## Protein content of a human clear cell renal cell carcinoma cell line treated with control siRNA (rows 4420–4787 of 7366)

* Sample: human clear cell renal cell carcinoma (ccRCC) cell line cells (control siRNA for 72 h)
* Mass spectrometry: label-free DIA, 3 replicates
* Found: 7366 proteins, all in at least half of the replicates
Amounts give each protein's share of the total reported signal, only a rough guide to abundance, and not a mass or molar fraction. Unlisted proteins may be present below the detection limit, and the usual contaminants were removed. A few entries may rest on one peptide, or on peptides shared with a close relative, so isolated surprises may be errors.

Rank	Symbol	Name	Share (ppm)
4420	EARS2	Nondiscriminating glutamyl-tRNA synthetase EARS2, mitochondrial	13
4421	BORCS7	BLOC-1-related complex subunit 7	13
4422	ATG101	Autophagy-related protein 101	13
4423	KLHL7	Kelch-like protein 7	13
4424	WBP4	WW domain-binding protein 4	13
4425	LPIN1	Phosphatidate phosphatase LPIN1	13
4426	ATN1	Atrophin-1	13
4427	RRN3	RNA polymerase I-specific transcription initiation factor RRN3	13
4428	RBMXL1	RNA binding motif protein, X-linked-like-1	13
4429	TACC3	Transforming acidic coiled-coil-containing protein 3	13
4430	FBLIM1	Filamin-binding LIM protein 1	13
4431	CAAP1	Caspase activity and apoptosis inhibitor 1	13
4432	C5orf24	UPF0461 protein C5orf24	13
4433	ARHGAP12	Rho GTPase-activating protein 12	13
4434	TDRD3	Tudor domain-containing protein 3	13
4435	DCP2	m7GpppN-mRNA hydrolase	13
4436	ZNF280C	Zinc finger protein 280C	13
4437	MYO5C/MYO5A	Unconventional myosin-Vc	13
4438	BCKDK	Branched-chain alpha-ketoacid dehydrogenase kinase	13
4439	MAPK7	Mitogen-activated protein kinase 7	13
4440	STEEP1	STING ER exit protein	13
4441	GPR107	Protein GPR107	13
4442	MRS2	Magnesium transporter MRS2 homolog, mitochondrial	13
4443	MCU	Calcium uniporter protein, mitochondrial	13
4444	SMC6	Structural maintenance of chromosomes protein 6	13
4445	ATXN3	Ataxin-3	13
4446	MRPL52	Large ribosomal subunit protein mL52	13
4447	SUZ12	Polycomb protein SUZ12	13
4448	POLA2	DNA polymerase alpha subunit B	13
4449	RSF1	Remodeling and spacing factor 1	13
4450	GNG10	Guanine nucleotide-binding protein G(I)/G(S)/G(O) subunit gamma-10	13
4451	BICC1	Protein bicaudal C homolog 1	13
4452	RHOB	Rho-related GTP-binding protein RhoB	13
4453	MTR	Methionine synthase	13
4454	RABL6	Rab-like protein 6	13
4455	METTL14	N(6)-adenosine-methyltransferase non-catalytic subunit METTL14	13
4456	CHTF18	Chromosome transmission fidelity protein 18 homolog	13
4457	FBXO7	F-box only protein 7	13
4458	PMM1	Phosphomannomutase 1	13
4459	STAG1	Cohesin subunit SA-1	13
4460	LGALS8	Galectin-8	13
4461	SDHAF2	Succinate dehydrogenase assembly factor 2, mitochondrial	13
4462	CISD3	CDGSH iron-sulfur domain-containing protein 3, mitochondrial	13
4463	NDFIP2	NEDD4 family-interacting protein 2	13
4464	TMED3	Transmembrane emp24 domain-containing protein 3	13
4465	FBXO2	F-box only protein 2	13
4466	DSG2	Desmoglein-2	13
4467	VPS45	Vacuolar protein sorting-associated protein 45	13
4468	TPX2	Targeting protein for Xklp2	13
4469	TFCP2/UBP1	Alpha-globin transcription factor CP2	13
4470	GXYLT1	Glucoside xylosyltransferase 1	13
4471	AUH	Methylglutaconyl-CoA hydratase, mitochondrial	13
4472	CCNT1	Cyclin-T1	13
4473	FAM177A1	Protein FAM177A1	13
4474	COMMD3	COMM domain-containing protein 3	13
4475	TMOD2	Tropomodulin-2	13
4476	NAV3	Neuron navigator 3	13
4477	CCNH	Cyclin-H	13
4478	ANTXR1	Anthrax toxin receptor 1	13
4479	WDHD1	WD repeat and HMG-box DNA-binding protein 1	13
4480	TBC1D13	TBC1 domain family member 13	13
4481	FAM120C	Constitutive coactivator of PPAR-gamma-like protein 2	13
4482	NEMP1	Nuclear envelope integral membrane protein 1	13
4483	BORCS5	BLOC-1-related complex subunit 5	13
4484	QPCTL	Glutaminyl-peptide cyclotransferase-like protein	13
4485	HIP1	Huntingtin-interacting protein 1	13
4486	BMI1/PCGF2	Polycomb complex protein BMI-1	12
4487	SERINC1	Serine incorporator 1	12
4488	ASAP2/ASAP1	Arf-GAP with SH3 domain, ANK repeat and PH domain-containing protein 2	12
4489	RANBP6	Ran-binding protein 6	12
4490	MED23	Mediator of RNA polymerase II transcription subunit 23	12
4491	GPAT3	Glycerol-3-phosphate acyltransferase 3	12
4492	BOLA1	BolA-like protein 1	12
4493	WLS	Protein wntless homolog	12
4494	CDK5RAP1	Mitochondrial tRNA methylthiotransferase CDK5RAP1	12
4495	MDP1	Magnesium-dependent phosphatase 1	12
4496	IRS1	Insulin receptor substrate 1	12
4497	SNX29	Sorting nexin-29	12
4498	DPCD	Protein DPCD	12
4499	ZNRF2	E3 ubiquitin-protein ligase ZNRF2	12
4500	CAMK4	Calcium/calmodulin-dependent protein kinase type IV	12
4501	VPS50	Syndetin	12
4502	PEX16	Peroxisomal membrane protein PEX16	12
4503	ODR4	Protein odr-4 homolog	12
4504	PHLDA2	Pleckstrin homology-like domain family A member 2	12
4505	TFPI	Tissue factor pathway inhibitor	12
4506	SMYD3	Histone-lysine N-methyltransferase SMYD3	12
4507	MAP4K3	Mitogen-activated protein kinase kinase kinase kinase 3	12
4508	ANKMY2	Ankyrin repeat and MYND domain-containing protein 2	12
4509	WIPI2	WD repeat domain phosphoinositide-interacting protein 2	12
4510	CCNB1	G2/mitotic-specific cyclin-B1	12
4511	HAUS6	HAUS augmin-like complex subunit 6	12
4512	IRF2BP1	Interferon regulatory factor 2-binding protein 1	12
4513	YIF1B	Protein YIF1B	12
4514	SYNC	Syncoilin	12
4515	ORC4	Origin recognition complex subunit 4	12
4516	RABGAP1	Rab GTPase-activating protein 1	12
4517	MUL1	Mitochondrial ubiquitin ligase activator of NFKB 1	12
4518	WIZ	Protein Wiz	12
4519	GTPBP3	5-taurinomethyluridine-[tRNA] synthase subunit GTPB3, mitochondrial	12
4520	GNE	Bifunctional UDP-N-acetylglucosamine 2-epimerase/N-acetylmannosamine kinase	12
4521	BIN3	Bridging integrator 3	12
4522	ZNF768	Zinc finger protein 768	12
4523	KIAA0319L	Dyslexia-associated protein KIAA0319-like protein	12
4524	LIG4	DNA ligase 4	12
4525	GLCCI1	Glucocorticoid-induced transcript 1 protein	12
4526	GEMIN2	Gem-associated protein 2	12
4527	SORT1	Sortilin	12
4528	SUMO2	Small ubiquitin-related modifier 2	12
4529	MFSD5	Molybdate-anion transporter	12
4530	MTPAP	Poly(A) RNA polymerase, mitochondrial	12
4531	GON7	EKC/KEOPS complex subunit GON7	12
4532	DAPK3	Death-associated protein kinase 3	12
4533	ISOC2	Isochorismatase domain-containing protein 2	12
4534	HACD2	Very-long-chain (3R)-3-hydroxyacyl-CoA dehydratase 2	12
4535	DDX28	Probable ATP-dependent RNA helicase DDX28	12
4536	GPR108	Protein GPR108	12
4537	MDN1	Midasin	12
4538	FOXK2	Forkhead box protein K2	12
4539	RINT1	RAD50-interacting protein 1	12
4540	APOBEC3D/APOBEC3B	DNA dC->dU-editing enzyme APOBEC-3D	12
4541	AFG2A	ATPase family gene 2 protein homolog A	12
4542	TAGLN	Transgelin	12
4543	NDUFAF8	NADH dehydrogenase [ubiquinone] 1 alpha subcomplex assembly factor 8	12
4544	RIOX2	Ribosomal oxygenase 2	12
4545	ARSB	Arylsulfatase B	12
4546	DERPC	Decreased expression in renal and prostate cancer protein	12
4547	PTPN9	Tyrosine-protein phosphatase non-receptor type 9	12
4548	EHMT2	Histone-lysine N-methyltransferase EHMT2	12
4549	PIK3C3	Phosphatidylinositol 3-kinase catalytic subunit type 3	12
4550	CROT	Peroxisomal carnitine O-octanoyltransferase	12
4551	IL1RAP	Interleukin-1 receptor accessory protein	12
4552	INTS3	Integrator complex subunit 3	12
4553	SIN3B	Paired amphipathic helix protein Sin3b	12
4554	TOR1B	Torsin-1B	12
4555	CPNE2	Copine-2	12
4556	TTI1	TELO2-interacting protein 1 homolog	12
4557	RPP14	Ribonuclease P protein subunit p14	12
4558	RNASEH2C	Ribonuclease H2 subunit C	12
4559	CTHRC1	Collagen triple helix repeat-containing protein 1	12
4560	PDCD2	Programmed cell death protein 2	12
4561	UBR2	E3 ubiquitin-protein ligase UBR2	12
4562	TMEM9	Proton-transporting V-type ATPase complex assembly regulator TMEM9	12
4563	TMEM237	Transmembrane protein 237	12
4564	COMMD2	COMM domain-containing protein 2	12
4565	ARIH2	E3 ubiquitin-protein ligase ARIH2	12
4566	PRIM2	DNA primase large subunit	12
4567	MSH3	DNA mismatch repair protein Msh3	12
4568	BUD23	18S rRNA (guanine-N(7))-methyltransferase	12
4569	PIK3R2	Phosphatidylinositol 3-kinase regulatory subunit beta	12
4570	ANKRD50	Ankyrin repeat domain-containing protein 50	12
4571	SCOC	Short coiled-coil protein	12
4572	NAGLU	Alpha-N-acetylglucosaminidase	12
4573	MTERF4	Transcription termination factor 4, mitochondrial	12
4574	CALCOCO1	Calcium-binding and coiled-coil domain-containing protein 1	12
4575	ITGAE	Integrin alpha-E	12
4576	AVEN	Cell death regulator Aven	12
4577	SRBD1	S1 RNA-binding domain-containing protein 1	12
4578	HIKESHI	Protein Hikeshi	12
4579	PGPEP1	Pyroglutamyl-peptidase 1	12
4580	SMAD1/SMAD5	Mothers against decapentaplegic homolog 1	12
4581	CERT1	Ceramide transfer protein	12
4582	SLC25A17	Peroxisomal membrane protein PMP34	12
4583	TNKS	Poly [ADP-ribose] polymerase tankyrase-1	12
4584	UBR1	E3 ubiquitin-protein ligase UBR1	12
4585	CERS6	Ceramide synthase 6	12
4586	NFKBIB	NF-kappa-B inhibitor beta	12
4587	TBC1D20	TBC1 domain family member 20	12
4588	MBLAC2	Acyl-coenzyme A thioesterase MBLAC2	12
4589	MOCS3	Adenylyltransferase and sulfurtransferase MOCS3	12
4590	SPG7	Mitochondrial inner membrane m-AAA protease component paraplegin	12
4591	CKAP2	Cytoskeleton-associated protein 2	12
4592	QRICH1	Transcriptional regulator QRICH1	12
4593	ARL6IP6	ADP-ribosylation factor-like protein 6-interacting protein 6	12
4594	BORCS6	BLOC-1-related complex subunit 6	12
4595	CTDSPL2	CTD small phosphatase-like protein 2	12
4596	ZFP36L2	mRNA decay activator protein ZFP36L2	12
4597	NUP58	Nucleoporin p58/p45	12
4598	SPOUT1	28S rRNA (uridine-N(3))-methyltransferase	12
4599	TRAF6	TNF receptor-associated factor 6	12
4600	SGPP1	Sphingosine-1-phosphate phosphatase 1	12
4601	BPNT2	Golgi-resident adenosine 3',5'-bisphosphate 3'-phosphatase	12
4602	KDM3B	Lysine-specific demethylase 3B	12
4603	SHKBP1	SH3KBP1-binding protein 1	12
4604	HABP2	Factor VII-activating protease	12
4605	CTU2	Cytoplasmic tRNA 2-thiolation protein 2	12
4606	GNB1L	Guanine nucleotide-binding protein subunit beta-like protein 1	12
4607	SPEN	Msx2-interacting protein	12
4608	ARID2	AT-rich interactive domain-containing protein 2	12
4609	MSRB3	Methionine-R-sulfoxide reductase B3	12
4610	TGS1	Trimethylguanosine synthase	12
4611	SUPT7L	STAGA complex 65 subunit gamma	12
4612	ZNF609	Zinc finger protein 609	12
4613	TMEM161A	Transmembrane protein 161A	12
4614	TMEM181	Transmembrane protein 181	12
4615	ACAD11	Acyl-CoA dehydrogenase family member 11	12
4616	MT-ND6	NADH-ubiquinone oxidoreductase chain 6	12
4617	TMEM65	Transmembrane protein 65	12
4618	SELENOK	Selenoprotein K	12
4619	EHBP1L1	EH domain-binding protein 1-like protein 1	12
4620	KCTD5	BTB/POZ domain-containing protein KCTD5	12
4621	NACC2/NACC1	Nucleus accumbens-associated protein 2	12
4622	TCP11L1	T-complex protein 11-like protein 1	12
4623	KASH5	Protein KASH5	12
4624	CMTM6	CKLF-like MARVEL transmembrane domain-containing protein 6	12
4625	GTF2H1	General transcription factor IIH subunit 1	12
4626	DCAF16	DDB1- and CUL4-associated factor 16	12
4627	CHCHD4	Mitochondrial intermembrane space import and assembly protein 40	12
4628	EPM2A	Laforin, isoform 9	12
4629	MTARC2	Mitochondrial amidoxime reducing component 2	12
4630	AFAP1	Actin filament-associated protein 1	12
4631	BBX	HMG box transcription factor BBX	12
4632	NCK2/NCK1	Cytoplasmic protein NCK2	12
4633	ABLIM1	Actin-binding LIM protein 1	12
4634	NT5C3A	Cytosolic 5'-nucleotidase 3A	12
4635	NDEL1/NDE1	Nuclear distribution protein nudE-like 1	12
4636	LRSAM1	E3 ubiquitin-protein ligase LRSAM1	12
4637	KNTC1	Kinetochore-associated protein 1	12
4638	LIG1	DNA ligase 1	12
4639	IFITM3	Interferon-induced transmembrane protein 3	12
4640	ZCCHC9	Zinc finger CCHC domain-containing protein 9	11
4641	SIK3	Serine/threonine-protein kinase SIK3	11
4642	TIMMDC1	Complex I assembly factor TIMMDC1, mitochondrial	11
4643	MARCKSL1	MARCKS-related protein	11
4644	PPOX	Protoporphyrinogen oxidase	11
4645	PDXP	Chronophin	11
4646	HAAO	3-hydroxyanthranilate 3,4-dioxygenase	11
4647	CGAS	Cyclic GMP-AMP synthase	11
4648	GTF2H3	General transcription factor IIH subunit 3	11
4649	MTERF3	Transcription termination factor 3, mitochondrial	11
4650	SLC25A19	Mitochondrial thiamine pyrophosphate carrier	11
4651	TTI2	TELO2-interacting protein 2	11
4652	HDDC3	Guanosine-3',5'-bis(diphosphate) 3'-pyrophosphohydrolase MESH1	11
4653	RASSF8	Ras association domain-containing protein 8	11
4654	HMCES	Abasic site processing protein HMCES	11
4655	UBXN6	UBX domain-containing protein 6	11
4656	BLTP3A	Bridge-like lipid transfer protein family member 3A	11
4657	FRMD6	FERM domain-containing protein 6	11
4658	FAM107B	Protein FAM107B	11
4659	TSPAN14	Tetraspanin-14	11
4660	MLLT1	Protein ENL	11
4661	GIGYF1	GRB10-interacting GYF protein 1	11
4662	RPS6KA5/RPS6KA4	Ribosomal protein S6 kinase alpha-5	11
4663	FRYL	Protein furry homolog-like	11
4664	PFKFB3	6-phosphofructo-2-kinase/fructose-2,6-bisphosphatase 3	11
4665	PSD3	PH and SEC7 domain-containing protein 3	11
4666	ZGPAT	Zinc finger CCCH-type with G patch domain-containing protein	11
4667	DDA1	DET1- and DDB1-associated protein 1	11
4668	MED17	Mediator of RNA polymerase II transcription subunit 17	11
4669	SNX33	Sorting nexin-33	11
4670	DPH1	2-(3-amino-3-carboxypropyl)histidine synthase subunit 1	11
4671	RSPRY1	RING finger and SPRY domain-containing protein 1	11
4672	FBXO30	F-box only protein 30	11
4673	GIT2	ARF GTPase-activating protein GIT2	11
4674	DNAJC16	DnaJ homolog subfamily C member 16	11
4675	OXSM	3-oxoacyl-[acyl-carrier-protein] synthase, mitochondrial	11
4676	CLIP2	CAP-Gly domain-containing linker protein 2	11
4677	RASAL2	Ras GTPase-activating protein nGAP	11
4678	NOPCHAP1	NOP protein chaperone 1	11
4679	RAB23	Ras-related protein Rab-23	11
4680	MOSPD2	Motile sperm domain-containing protein 2	11
4681	CNEP1R1	Nuclear envelope phosphatase-regulatory subunit 1	11
4682	PIK3R4	Phosphoinositide 3-kinase regulatory subunit 4	11
4683	PPTC7	Protein phosphatase PTC7 homolog	11
4684	USP19	Ubiquitin carboxyl-terminal hydrolase 19	11
4685	PDCD4	Programmed cell death protein 4	11
4686	L3HYPDH	Trans-3-hydroxy-L-proline dehydratase	11
4687	ANKRD16	Ankyrin repeat domain-containing protein 16	11
4688	CMC1	COX assembly mitochondrial protein homolog	11
4689	AK5	Adenylate kinase isoenzyme 5	11
4690	SMARCD1	SWI/SNF-related matrix-associated actin-dependent regulator of chromatin subfamily D member 1	11
4691	RAB27B	Ras-related protein Rab-27B	11
4692	TMEM59	Transmembrane protein 59	11
4693	TBC1D22A	TBC1 domain family member 22A	11
4694	SRGAP1	SLIT-ROBO Rho GTPase-activating protein 1	11
4695	RPP40	Ribonuclease P protein subunit p40	11
4696	WFS1	Wolframin	11
4697	MYPN/PALLD	Myopalladin	11
4698	ATP9A	Probable phospholipid-transporting ATPase IIA	11
4699	CDC42BPB	Serine/threonine-protein kinase MRCK beta	11
4700	ORC3	Origin recognition complex subunit 3	11
4701	INTS8	Integrator complex subunit 8	11
4702	SLC35E1	Solute carrier family 35 member E1	11
4703	GLIPR1	Glioma pathogenesis-related protein 1	11
4704	DLC1	Rho GTPase-activating protein 7	11
4705	RBM6	RNA-binding protein 6	11
4706	COQ8B	Atypical kinase COQ8B, mitochondrial	11
4707	SMG6	Telomerase-binding protein EST1A	11
4708	CAMSAP1	Calmodulin-regulated spectrin-associated protein 1	11
4709	ALG12	Dol-P-Man:Man(7)GlcNAc(2)-PP-Dol alpha-1,6-mannosyltransferase	11
4710	SLC12A7	Solute carrier family 12 member 7	11
4711	DOCK4	Dedicator of cytokinesis protein 4	11
4712	PBRM1	Protein polybromo-1	11
4713	HELLS	Lymphoid-specific helicase	11
4714	SH3RF1	E3 ubiquitin-protein ligase SH3RF1	11
4715	ZNFX1	NFX1-type zinc finger-containing protein 1	11
4716	SENP1	Sentrin-specific protease 1	11
4717	CBX8	Chromobox protein homolog 8	11
4718	NPEPL1	Probable aminopeptidase NPEPL1	11
4719	CRIM1	Cysteine-rich motor neuron 1 protein	11
4720	POLR1H	DNA-directed RNA polymerase I subunit RPA12	11
4721	ETFDH	Electron transfer flavoprotein-ubiquinone oxidoreductase, mitochondrial	11
4722	KTI12	Protein KTI12 homolog	11
4723	ALDH6A1	Methylmalonate-semialdehyde/malonate-semialdehyde dehydrogenase [acylating], mitochondrial	11
4724	PTRH1	Peptidyl-tRNA hydrolase	11
4725	ADAT3	Probable inactive tRNA-specific adenosine deaminase-like protein 3	11
4726	NOMO2	BOS complex subunit NOMO2	11
4727	DCTN6	Dynactin subunit 6	11
4728	COMMD5	COMM domain-containing protein 5	11
4729	NADSYN1	Glutamine-dependent NAD(+) synthetase	11
4730	TBL1Y/TBL1XR1	F-box-like/WD repeat-containing protein TBL1Y	11
4731	ZBTB11	Zinc finger and BTB domain-containing protein 11	11
4732	ITPK1	Inositol-tetrakisphosphate 1-kinase	11
4733	CNOT4	CCR4-NOT transcription complex subunit 4	11
4734	RAB4B	Ras-related protein Rab-4B	11
4735	SLC38A10	Solute carrier family 38 member 10	11
4736	NRG1	Pro-neuregulin-1, membrane-bound isoform	11
4737	NT5C3B	7-methylguanosine phosphate-specific 5'-nucleotidase	11
4738	ZNF800	Zinc finger protein 800	11
4739	TMEM63B	Mechanosensitive cation channel TMEM63B	11
4740	DYNC2H1	Cytoplasmic dynein 2 heavy chain 1	11
4741	SERPINE2	Glia-derived nexin	11
4742	STK32C	Serine/threonine-protein kinase 32C	11
4743	LAMB2	Laminin subunit beta-2	11
4744	RAB24	Ras-related protein Rab-24	11
4745	SCD	Stearoyl-CoA desaturase	11
4746	PMS2	Mismatch repair endonuclease PMS2	11
4747	EEF2K	Eukaryotic elongation factor 2 kinase	11
4748	SCAF1	Splicing factor, arginine/serine-rich 19	11
4749	PLEKHA2	Pleckstrin homology domain-containing family A member 2	11
4750	KLHDC7A	Kelch domain-containing protein 7A	11
4751	POLR3B	DNA-directed RNA polymerase III subunit RPC2	11
4752	SIRT2	NAD-dependent protein deacetylase sirtuin-2	11
4753	BAG4	BAG family molecular chaperone regulator 4	11
4754	RFX1	MHC class II regulatory factor RFX1	11
4755	SELENON	Selenoprotein N	11
4756	KATNA1/KATNAL1	Katanin p60 ATPase-containing subunit A1	11
4757	CSTF2T	Cleavage stimulation factor subunit 2 tau variant	11
4758	CRYBG3	Very large A-kinase anchor protein	11
4759	HOXB7	Homeobox protein Hox-B7	11
4760	CHD9/CHD8/CHD7	Chromodomain-helicase-DNA-binding protein 9	11
4761	CDC40	Pre-mRNA-processing factor 17	11
4762	KMT2C	Histone-lysine N-methyltransferase 2C	11
4763	MPP1	55 kDa erythrocyte membrane protein	11
4764	EPN3/EPN1	Epsin-3	11
4765	S100A3	Protein S100-A3	11
4766	INPP5K	Inositol polyphosphate 5-phosphatase K	11
4767	SUOX	Sulfite oxidase, mitochondrial	11
4768	WAC	WW domain-containing adapter protein with coiled-coil	11
4769	KCTD10	BTB/POZ domain-containing adapter for CUL3-mediated RhoA degradation protein 3	11
4770	PDPK1	3-phosphoinositide-dependent protein kinase 1	11
4771	CDC23	Cell division cycle protein 23 homolog	11
4772	ETNK1	Ethanolamine kinase 1	11
4773	ATP11C	Phospholipid-transporting ATPase IG	11
4774	ABCC2	ATP-binding cassette sub-family C member 2	11
4775	TNRC6A	Trinucleotide repeat-containing gene 6A protein	11
4776	SLC5A6	Sodium-dependent multivitamin transporter	11
4777	RLIM	E3 ubiquitin-protein ligase RLIM	11
4778	FBXL15	F-box/LRR-repeat protein 15	11
4779	CRYZL1	Quinone oxidoreductase-like protein 1	11
4780	ATP4A	Potassium-transporting ATPase alpha chain 1	11
4781	TYW5	tRNA wybutosine-synthesizing protein 5	11
4782	PKMYT1	Membrane-associated tyrosine- and threonine-specific cdc2-inhibitory kinase	11
4783	GNPTG	N-acetylglucosamine-1-phosphotransferase subunit gamma	11
4784	BAIAP2L1	BAR/IMD domain-containing adapter protein 2-like 1	11
4785	RBFA	Putative ribosome-binding factor A, mitochondrial	11
4786	TYK2	Non-receptor tyrosine-protein kinase TYK2	11
4787	GPR89A/GPR89B	Golgi pH regulator A	11